== peptidyl-tRNA hydrolase (si:dkey-19e4.5) in Danio rerio ==

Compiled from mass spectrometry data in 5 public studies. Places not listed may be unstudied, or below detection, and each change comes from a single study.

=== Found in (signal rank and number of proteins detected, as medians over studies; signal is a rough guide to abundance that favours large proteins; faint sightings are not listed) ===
  liver [rank 1700 of 5200 (1 study)]
  larval trunk [rank 1800 of 5700 (1 study)]
  eye [rank 1800 of 2700 (1 study)]
  PAC2 cells [rank 2700 of 6400 (1 study)]
  atrium [rank 2600 of 5300 (1 study)]
  ventricle [rank 3000 of 5000 (1 study)]